Title: Proteins of the adult Astatotilapia calliptera ovary [1-462 of 1848]

Ovaries of adult female Astatotilapia calliptera, a Lake Malawi cichlid, were homogenised and analysed by label-free mass spectrometry. Cichlid eggs carry a large yolk store made from vitellogenin, a liver-made precursor that growing oocytes take up from the blood. The study examined the ovary for proteins of the piRNA pathway, which protects the germline against transposable elements.

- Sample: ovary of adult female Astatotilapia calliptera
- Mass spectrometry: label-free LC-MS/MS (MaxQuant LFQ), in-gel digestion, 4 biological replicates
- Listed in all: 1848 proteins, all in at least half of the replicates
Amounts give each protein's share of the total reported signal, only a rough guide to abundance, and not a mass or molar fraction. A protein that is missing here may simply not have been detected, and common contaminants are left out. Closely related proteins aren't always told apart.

id,protein_name,amount (%)
ENSACLP00000002659.1,vitellogenin-2-like,51
ENSACLP00000002738.1,vitellogenin-like,7.4
ENSACLP00000016344.1,,1.2
tagln,transgelin,0.94
tfa,transferrin,0.87
ENSACLP00000030104.1,,0.65
vtg3,vitellogenin-like,0.59
anxa5b,annexin A10,0.57
hpxa,hemopexin-like,0.56
SERPINA4,serpin family A member 4,0.52
p4hb,prolyl 4-hydroxylase subunit beta,0.47
aldocb,"aldolase, fructose-bisphosph",0.47
ENSACLP00000011212.1,hemoglobin subunit alpha-A-like,0.46
tpi1b,triosephosphate isomerase B,0.45
ENSACLP00000033058.1,,0.43
ENSACLP00000040330.1,,0.41
ENSACLP00000031859.1,L-lactate dehydrogenase B chain,0.41
gapdhs,glyceraldehyde-3-phosphate d,0.4
got2b,glutamic-oxaloacetic transamina,0.39
nme2a,NME/NM23 nucleoside diphosphat,0.39
apoa2,apolipoprotein A-II,0.35
flna,"filamin A, alpha (actin bindin",0.34
ENSACLP00000038649.1,,0.32
ENSACLP00000026631.1,,0.31
fabp11a,"fatty acid-binding protein,",0.31
myh11a,"myosin, heavy chain 11a, smooth",0.3
tktb,transketolase-like,0.29
eno3,beta-enolase,0.26
anxa1a,annexin A1,0.24
mb,myoglobin-like,0.24
ENSACLP00000037774.1,cofilin-2-like,0.23
vat1,synaptic vesicle membrane protein,0.23
hsp90b1,heat shock protein 90 beta fa,0.22
ahcy,adenosylhomocysteinase,0.22
mdh1aa,malate dehydrogenase 1,0.22
asmt,acetylserotonin O-methyltransf,0.21
vclb,vinculin,0.21
fetub,histidine-rich glycoprotein-lik,0.21
ENSACLP00000023589.1,hemoglobin subunit alpha-B-like,0.2
psmc2,"proteasome 26S subunit, ATPase 2",0.2
ppiab,peptidylprolyl isomerase Aa (c,0.2
ENSACLP00000034886.1,elongation factor 2-like,0.19
prdx2,peroxiredoxin 2,0.19
hspa5,endoplasmic reticulum chaperon,0.18
carnmt1,carnosine N-methyltransfera,0.18
pdia3,protein disulfide isomerase fam,0.18
ENSACLP00000016382.1,ependymin-like,0.17
si:ch211-215k15.4,fucolectin-4-like,0.17
fabp11b,myelin P2 protein-like,0.17
ENSACLP00000032864.1,complement C3-like,0.17
ENSACLP00000019372.1,leukocyte elastase inhibitor-like,0.16
gdi2,rab GDP dissociation inhibitor beta,0.16
ENSACLP00000008733.1,cofilin-2,0.15
ldha,L-lactate dehydrogenase A chain,0.15
pgk1,phosphoglycerate kinase 1,0.15
gpia,glucose-6-phosphate isomerase-like,0.14
mdh2,"malate dehydrogenase 2, NAD (mi",0.14
si:dkey-37o8.1,elongation factor 1-al,0.14
cfl1,cofilin 1,0.14
YWHAB,14-3-3 protein beta/alpha-A,0.13
uchl1,ubiquitin C-terminal hydrolase,0.13
tubb2,tubulin beta-2A chain-like,0.13
ENSACLP00000039038.1,,0.13
taldo1,transaldolase 1,0.12
lcp1,lymphocyte cytosolic protein 1,0.12
hspd1,heat shock protein family D (,0.12
mpx,myeloid-specific peroxidase,0.12
pgd,phosphogluconate dehydrogenase,0.12
zgc:152830,putative aminopeptidase,0.12
sord,sorbitol dehydrogenase,0.12
ENSACLP00000002367.1,NAD(P)H dehydrogenase,0.12
ENSACLP00000016412.1,,0.11
pdia4,protein disulfide isomerase fam,0.11
fth1a,"ferritin, heavy polypeptide 1a",0.11
gapdh,glyceraldehyde-3-phosphate deh,0.11
pgam1b,phosphoglycerate mutase 1,0.11
ENSACLP00000024198.1,leukocyte cell-derived chemotaxin-2-like,0.11
WDR1,WD repeat domain 1,0.11
fscn1a,fascin actin-bundling protein,0.11
cap1,"CAP, adenylate cyclase-associate",0.11
mvp,major vault protein,0.1
ENSACLP00000033298.1,elongation factor 1-alpha,0.1
ENSACLP00000039881.1,cystatin-B-like,0.1
ppib,peptidylprolyl isomerase B,0.1
tln1,talin 1,0.098
ctsd,cathepsin D,0.097
GSTM3,glutathione S-transferase Mu,0.096
bhmt,betaine--homocysteine S-methyltr,0.096
ENSACLP00000032929.1,alcohol dehydrogenase 1-like,0.095
ENSACLP00000039872.1,hemopexin-like,0.092
rack1,guanine nucleotide-binding pro,0.091
ENSACLP00000013716.1,14-3-3 protein zeta/delta-like,0.091
cp,ceruloplasmin-like,0.09
mdh1ab,"malate dehydrogenase, cytopl",0.09
decr2,"2,4-dienoyl-CoA reductase 2",0.09
GOT1,"aspartate aminotransferase, cyt",0.089
cyb5r3,NADH-cytochrome b5 reductase,0.087
gsna,gelsolin,0.085
pfn2l,profilin 2,0.085
plecb,plectin-like,0.085
pgm5,phosphoglucomutase-like protein,0.084
ENSACLP00000009832.1,sex hormone binding globulin,0.084
ran,"RAN, member RAS oncogene family",0.084
FLNB,filamin B,0.082
calr3b,calreticulin-like,0.082
fn1b,fibronectin-like,0.082
capn2b,calpain-2 catalytic subunit-like,0.081
atic,5-aminoimidazole-4-carboxamide r,0.081
ARHGDIA,rho GDP-dissociation inhibit,0.08
lum,lumican,0.08
vcp,valosin containing protein,0.079
ENSACLP00000021176.1,14-3-3 protein beta/alpha-A-like,0.078
prdx5,peroxiredoxin 5,0.078
hspa8,heat shock protein family A (Hs,0.076
ENSACLP00000014795.1,uncharacterized LOC113015239,0.075
uba1,ubiquitin like modifier activat,0.075
ENSACLP00000000805.1,L-rhamnose-binding lectin SML-like,0.074
pepd,peptidase D,0.073
pgm1,phosphoglucomutase 1,0.072
ganab,glucosidase II alpha subunit,0.071
ENSACLP00000018275.1,,0.071
ppa1b,inorganic pyrophosphatase-lik,0.071
ENSACLP00000027380.1,lipocalin-like,0.071
dpysl3,dihydropyrimidinase-related,0.069
cav1,caveolin 1,0.069
ENSACLP00000032839.1,hyaluronan binding protein 2,0.069
pdhb,pyruvate dehydrogenase E1 beta,0.068
porb,NADPH--cytochrome P450 reductas,0.068
akr1b1.2,aldose reductase-like,0.067
apoeb,apolipoprotein Eb,0.066
ENSACLP00000013761.1,uncharacterized LOC113022231,0.065
psma1,proteasome 20S subunit alpha 1,0.065
mtap,methylthioadenosine phosphorylas,0.063
tcn2,transcobalamin-2-like,0.063
cs,citrate synthase,0.063
npepps,aminopeptidase puromycin sens,0.062
zgc:56585,15-hydroxyprostaglandin de,0.062
vcla,vinculin a,0.061
ENSACLP00000013998.1,,0.06
ENSACLP00000035272.1,,0.06
lmna,lamin A/C,0.059
pygmb,"glycogen phosphorylase, muscle for",0.059
eef1g,eukaryotic translation elongati,0.058
zgc:77486,perilipin-3-like,0.058
scinlb,gelsolin-like,0.057
ATP5F1B,"ATP synthase subunit beta, m",0.057
ACTR2,actin related protein 2,0.057
prdx4,peroxiredoxin-4-like,0.057
dpp3,dipeptidyl peptidase 3,0.056
acaa2,acetyl-CoA acyltransferase 2,0.056
rplp0,ribosomal protein lateral stal,0.055
cnn1b,calponin 1,0.054
msna,moesin,0.054
ENSACLP00000009950.1,chromosome 15 C6orf58 homolog,0.054
prdx1,peroxiredoxin-1,0.054
sars1,seryl-tRNA synthetase 1,0.054
canx,calnexin,0.053
ENSACLP00000017225.1,"ferritin, middle subunit-like",0.053
anxa4,annexin A4,0.053
pkma,pyruvate kinase PKM-like,0.053
cltca,"clathrin, heavy chain a (Hc)",0.053
paics,uncharacterized LOC113015949,0.052
hspe1,MOB-like protein phocein,0.052
ENSACLP00000029768.1,peptidylprolyl isomerase A,0.052
ENSACLP00000014707.1,alcohol dehydrogenase class-3,0.052
ENSACLP00000016940.1,cathepsin D-like,0.051
dldh,dihydrolipoamide dehydrogenase,0.051
psma8,proteasome 20S subunit alpha,0.051
NQO2,N-ribosyldihydronicotinamide:quin,0.051
gstt1b,glutathione S-transferase the,0.05
ENSACLP00000032280.1,N-acylethanolamine acid amidase,0.05
dlat,dihydrolipoamide S-acetyltrans,0.05
lgals9l3,galectin-9-like,0.049
ugdh,UDP-glucose 6-dehydrogenase,0.049
sod2,superoxide dismutase 2,0.049
ENSACLP00000037839.1,mannose-binding protein C-like,0.048
CNP,"2,3-cyclic nucleotide 3 phospho",0.048
cct3,chaperonin containing TCP1 sub,0.048
ahsg2,alpha-2-HS-glycoprotein-like,0.048
ENSACLP00000030460.1,complement factor B-like,0.047
ENSACLP00000027344.1,alpha-2-macroglobulin-like,0.047
idh1,isocitrate dehydrogenase (NADP(+,0.046
glud1b,"glutamate dehydrogenase, mitoch",0.046
psmd2,"proteasome 26S subunit, non-AT",0.046
ywhaqb,14-3-3 protein zeta-like,0.045
sccpdha.1,saccharopine dehydrogenase,0.045
gsr,glutathione-disulfide reductase,0.044
cct2,chaperonin containing TCP1 subu,0.044
pls3,plastin-3-like,0.043
serping1,plasma protease C1 inhibitor,0.043
me2,malic enzyme 2,0.042
mif,macrophage migration inhibitory,0.042
dcn,decorin-like,0.042
hsp90ab1,heat shock protein 90 alph,0.041
actr1,beta-centractin,0.041
zgc:56095,"ferritin, middle subunit-li",0.041
flnca,"filamin C, gamma a (actin bindi",0.041
phb,prohibitin,0.041
txndc5,thioredoxin domain containing,0.041
ENSACLP00000011813.1,biorientation of chromosomes in cell division 1,0.04
vps35,VPS35 retromer complex component,0.04
psmb1,proteasome 20S subunit beta 1,0.04
prdx6,peroxiredoxin-6-like,0.04
serpinc1,serpin family C member 1,0.04
pdia6,protein disulfide isomerase fa,0.04
txnrd3,"thioredoxin reductase 1, cyto",0.04
fgb,fibrinogen beta chain,0.04
dync1h1,dynein cytoplasmic 1 heavy,0.04
sod1,superoxide dismutase 1,0.039
rps16,ribosomal protein S16,0.038
cast,calpastatin,0.038
psma2,proteasome 20S subunit alpha 2,0.038
rpsa,ribosomal protein SA,0.038
otc,ornithine carbamoyltransferase,0.038
eml2,echinoderm microtubule-associate,0.037
rbp4,retinol binding protein 4,0.037
tcp1,t-complex 1,0.037
fabp7a,"fatty acid-binding protein, b",0.037
ctsc,cathepsin C,0.037
ENSACLP00000030980.1,elastase-1-like,0.036
ENSACLP00000000623.1,,0.036
dnpep,aspartyl aminopeptidase,0.036
atp5f1c,ATP synthase F1 subunit gam,0.036
aldh7a1,aldehyde dehydrogenase 7 family,0.036
npsn,nephrosin,0.036
pdlim3a,PDZ and LIM domain 3,0.035
mylka,"myosin, light chain kinase a",0.035
rps19,40S ribosomal protein S19,0.035
vdac1,voltage dependent anion chann,0.035
psmb3,proteasome 20S subunit beta 3,0.035
LYZ,lysozyme C-like,0.035
rps12,ribosomal protein S12,0.035
pter,phosphotriesterase related,0.035
ctsba,cathepsin B-like,0.034
abhd14b,abhydrolase domain containing,0.034
cahz,carbonic anhydrase-like,0.034
hadhab,trifunctional enzyme subunit,0.034
aldh9a1b,aldehyde dehydrogenase fam,0.034
sort1a,sortilin-like,0.034
rps3,ribosomal protein S3,0.034
igf2bp3,insulin like growth factor 2,0.033
bpnt1,"3(2), 5-bisphosphate nucle",0.033
psmb2,proteasome 20S subunit beta 2,0.033
pebp1,phosphatidylethanolamine bindi,0.033
ENSACLP00000027722.1,complement factor I,0.033
usp5,ubiquitin specific peptidase 5,0.033
srm,spermidine synthase,0.033
csrp1b,cysteine and glycine-rich prote,0.033
rpl12,ribosomal protein L12,0.033
eci1,"enoyl-CoA delta isomerase 1,",0.033
ddx6,DEAD-box helicase 6,0.033
ENSACLP00000018766.1,FK506-binding protein 1-like,0.033
cct8,chaperonin containing TCP1 sub,0.032
rpn1,ribophorin I,0.032
eno1a,enolase 1,0.032
pogzb,pogo transposable element deri,0.031
lta4h,leukotriene A4 hydrolase,0.031
s100a10b,protein S100-P-like,0.031
tagln2,transgelin-like,0.031
cavin1b,caveolae-associated protein,0.031
txndc17,thioredoxin domain containi,0.031
ENSACLP00000036531.1,cell division control protein 42 homolog,0.031
pa2g4b,proliferation-associated 2G4,0.03
YBX2,Y-box binding protein 2,0.03
rpia,ribose 5-phosphate isomerase A,0.03
CTSZ,cathepsin Z,0.03
cthl,cystathionine gamma-lyase,0.03
rpl10a,ribosomal protein L10a,0.03
ddt,D-dopachrome decarboxylase-like,0.03
cct7,"chaperonin containing TCP1, sub",0.03
thop1,thimet oligopeptidase-like,0.03
esd,esterase D,0.03
nots,cathepsin E-A-like,0.03
cyp7a1,cholesterol 7-alpha-monooxyge,0.03
gnmt,glycine N-methyltransferase,0.029
psmb5,proteasome subunit beta type-5,0.029
ces3,carboxylesterase 5A-like,0.029
ALDH9A1,aldehyde dehydrogenase fami,0.029
c8b,complement C8 beta chain,0.029
lmnb2,lamin B2,0.029
cct5,chaperonin containing TCP1 subu,0.029
rps18,ribosomal protein S18,0.029
qdpra,quinoid dihydropteridine reductas,0.029
urod,uroporphyrinogen decarboxylase,0.029
aco2,aconitase 2,0.028
capgb,macrophage-capping protein-like,0.028
anxa2a,annexin A2-A-like,0.028
hadhb,hydroxyacyl-CoA dehydrogenase,0.028
pccb,propionyl-CoA carboxylase subu,0.028
ncl,nucleolin,0.028
pts,6-pyruvoyltetrahydropterin syntha,0.028
ENSACLP00000005330.1,coagulation factor XI-like,0.028
ENSACLP00000006866.1,uncharacterized LOC113033504,0.028
prdx3,peroxiredoxin 3,0.027
sh3bgrl,SH3 domain binding glutamate,0.027
npc2,"Niemann-Pick disease, type C2",0.027
ENSACLP00000018114.1,,0.027
aldh1a2,aldehyde dehydrogenase 1 fami,0.027
aars1,alanyl-tRNA synthetase 1,0.027
hspa9,heat shock protein family A (H,0.027
si:ch211-175m2.5,uncharacterized LOC,0.027
rps15,ribosomal protein S15,0.026
sdha,succinate dehydrogenase comple,0.026
ENSACLP00000033511.1,eukaryotic translation initiation factor 5A-1-lik,0.026
ABHD5,abhydrolase domain containing 5,0.026
alad,aminolevulinate dehydratase,0.026
CKMT1A,"creatine kinase U-type, mitoch",0.026
ephx5,epoxide hydrolase 5,0.026
acat1,acetyl-CoA acetyltransferase 1,0.025
LSM14B,protein LSM14 homolog B-B-lik,0.025
kpnb3,importin 5,0.025
ddost,dolichyl-diphosphooligosaccha,0.025
ENSACLP00000022982.1,14-3-3 protein epsilon-like,0.025
rps9,ribosomal protein S9,0.025
pafah1b3,platelet-activating factor,0.025
rps2,ribosomal protein S2,0.025
ENSACLP00000000123.1,complement C1q-like protein 3,0.025
lypla2,lysophospholipase 2,0.025
psap,prosaposin,0.025
cct4,chaperonin containing TCP1 subu,0.025
asah1b,N-acylsphingosine amidohydrol,0.025
npepl1,aminopeptidase like 1,0.025
ctsa,cathepsin A,0.025
ENSACLP00000037651.1,LIM and SH3 domain protein 1-like,0.025
ENSACLP00000018016.1,complement factor D-like,0.025
CKB,creatine kinase B,0.024
fga,fibrinogen alpha chain,0.024
RIDA,reactive intermediate imine dea,0.024
ENSACLP00000032373.1,,0.024
arpc1b,actin-related protein 2/3 com,0.024
psma3,proteasome 20S subunit alpha 3,0.024
rps4x,ribosomal protein S4 X-linked,0.024
erp44,endoplasmic reticulum protein,0.024
ENSACLP00000018572.1,capping actin protein of muscle Z-line subunit al,0.024
ENSACLP00000039387.1,galectin-3-like,0.024
nccrp1,"NCCRP1, F-box associated domain",0.024
ENSACLP00000037520.1,,0.024
rpl4,ribosomal protein L4,0.024
myh9b,"myosin, heavy chain 9b, non-mu",0.024
rps3a,ribosomal protein S3A,0.024
ppt1,palmitoyl-protein thioesterase 1,0.024
DPYSL2,dihydropyrimidinase-related p,0.024
ENSACLP00000006374.1,lectin-like,0.023
flot1b,flotillin-1-like,0.023
si:ch211-117n7.7,monoacylglycerol lipa,0.023
itih2,inter-alpha-trypsin inhibitor,0.023
rab2a,"RAB2A, member RAS oncogene fa",0.023
reep5,receptor accessory protein 5,0.023
GLO1,glyoxalase I,0.023
stip1,stress induced phosphoprotein,0.023
ENSACLP00000032918.1,alcohol dehydrogenase 1-like,0.023
gsta.2,glutathione S-transferase A2-,0.023
vps29,VPS29 retromer complex component,0.023
acads,acyl-CoA dehydrogenase short chai,0.023
ENSACLP00000004507.1,calpain small subunit 1-like,0.023
ENSACLP00000003783.1,,0.023
c9,complement C9,0.023
rpn2,ribophorin II,0.023
atp5pb,ATP synthase peripheral stalk,0.023
ENSACLP00000008961.1,glucosamine-6-phosphate deaminase 2,0.023
bcat2,branched-chain-amino-acid aminot,0.022
apobb.2,apolipoprotein B-100-like,0.022
akr1a1b,aldo-keto reductase family,0.022
kpnb1,karyopherin subunit beta 1,0.022
ckbb,"creatine kinase, brain b",0.022
dars1,aspartyl-tRNA synthetase 1,0.022
ENSACLP00000010159.1,heterogeneous nuclear ribonucleoprotein A1-like,0.022
si:ch73-12o23.1,lysosomal alpha-gluco,0.022
aifm1,apoptosis inducing factor mitoch,0.022
PSMA4,proteasome 20S subunit alpha 4,0.022
ENSACLP00000003222.1,low-density lipoprotein receptor-related protein 2,0.021
atp5fa1,ATP synthase F1 subunit alpha,0.021
ENSACLP00000025647.1,ubiquitin conjugating enzyme E2 L3,0.021
arpc3,actin-related protein 2/3 compl,0.021
hexa,hexosaminidase subunit alpha,0.021
gpd1c,glycerol-3-phosphate dehydroge,0.021
YWHAE,14-3-3 protein epsilon,0.021
gpx1b,glutathione peroxidase 1b,0.021
manf,mesencephalic astrocyte derived ne,0.021
pfn1,profilin-1-like,0.021
dpysl2b,dihydropyrimidinase-related,0.021
nid1a,nidogen 1,0.021
rps13,ribosomal protein S13,0.021
psmb4,proteasome 20S subunit beta 4,0.021
ENSACLP00000018729.1,alpha-2-macroglobulin-like,0.021
ENSACLP00000024239.1,tropomyosin alpha-3 chain-like,0.021
psmd12,"proteasome 26S subunit, non-AT",0.021
rab15,"RAB15, member RAS oncogene fa",0.02
acadl,acyl-CoA dehydrogenase long ch,0.02
ENSACLP00000035368.1,von Willebrand factor A domain-containing prote,0.02
rps5,ribosomal protein S5,0.02
ENSACLP00000003518.1,,0.02
bcap31,B cell receptor associated prot,0.02
ENSACLP00000022073.1,,0.02
eef2b,eukaryotic translation elonga,0.02
TST,3-mercaptopyruvate sulfurtransfe,0.02
rpl15,ribosomal protein L15,0.02
gars1,glycine--tRNA ligase,0.02
psmb6,proteasome subunit beta type-6-l,0.02
psme1,proteasome activator subunit 1,0.02
ENSACLP00000036594.1,phenazine biosynthesis-like domain-containing pr,0.02
rpl18,ribosomal protein L18,0.02
tgm1l1,transglutaminase 1,0.02
ak2,adenylate kinase 2,0.02
psmd1,"proteasome 26S subunit, non-A",0.02
ppp2r1bb,serine/threonine-protein ph,0.019
atp1b1a,sodium/potassium-transporti,0.019
spaca4l,prostate stem cell antigen-l,0.019
ndufa8,NADH:ubiquinone oxidoreductas,0.019
ENSACLP00000037414.1,complement factor H-like,0.019
echs1,"enoyl CoA hydratase, short ch",0.019
sdcbp2,syndecan binding protein (sy,0.019
arpc1a,actin related protein 2/3 com,0.019
ENSACLP00000015859.1,carcinoembryonic antigen-related cell adhesion molec,0.019
PSMA6,proteasome subunit alpha type-6,0.019
serpine2,serpin family E member 2,0.019
smtna,smoothelin-like,0.019
ENSACLP00000028918.1,,0.019
rps7,ribosomal protein S7,0.019
cct6a,chaperonin containing TCP1 su,0.019
MYG1,chromosome 5 C12orf10 homolog,0.019
ddb1,damage specific DNA binding protei,0.018
psmb7,proteasome subunit beta type-7-l,0.018
rps10,ribosomal protein S10,0.018
grhpra,glyoxylate reductase/hydroxypy,0.018
cand1,cullin associated and neddylat,0.018
rpl3,60S ribosomal protein L3,0.018
mtpn,myotrophin,0.018
HINT1,histidine triad nucleotide bi,0.018
psmd13,"proteasome 26S subunit, non-ATP",0.018
viml,vimentin,0.018
rpl7,ribosomal protein L7,0.018
pcca,propionyl-CoA carboxylase subu,0.018
rpl6,ribosomal protein L6,0.018
gcat,glycine C-acetyltransferase,0.018
sar1b,secretion associated Ras rela,0.017
aco1,aconitase 1,0.017
hibadhb,3-hydroxyisobutyrate dehydro,0.017
ENSACLP00000019382.1,alpha-2-macroglobulin-like,0.017
ENSACLP00000032338.1,cytoskeleton associated protein 4,0.017
atp5pd,"ATP synthase subunit d, mitoc",0.017
ENSACLP00000034793.1,ubiquitin-conjugating enzyme E2 L3-like,0.017
hspa4b,heat shock protein 4b,0.017
rab10,"RAB10, member RAS oncogene fa",0.017
shmt1,serine hydroxymethyltransferase,0.017
serpinf2b,serpin family F member 2,0.017
lpp,lipoma-preferred partner homolo,0.017
ENSACLP00000036246.1,basement membrane-specific heparan sulfate prote,0.017
itga1,integrin subunit alpha 1,0.017
psmd3,"proteasome 26S subunit, non-ATPase",0.017
fabp3,"fatty acid-binding protein, he",0.017
s100a10a,protein S100-A10-like,0.017
tpp1,tripeptidyl peptidase 1,0.017
rtn3,reticulon-3-B-like,0.017
cirbpb,cold inducible RNA binding p,0.017
pgrmc1,progesterone receptor membran,0.017
MFAP4,microfibril-associated glycoprot,0.016
gnsb,N-acetylglucosamine-6-sulfatase-l,0.016
prss16,putative serine protease K12,0.016
ENSACLP00000041069.1,apolipoprotein C-I-like,0.016
ANPEP,aminopeptidase Ey-like,0.016
psmc4,"proteasome 26S subunit, ATPase",0.016

Vitellogenins dominate, with a vitellogenin-2-like protein alone accounting for about half the signal, and their abundance limits how deeply other proteins can be detected. Smooth muscle proteins such as transgelin and smooth muscle myosin heavy chain probably come from the ovarian wall and follicle layers, while transferrin, hemopexin, complement C3 and hemoglobin come from blood.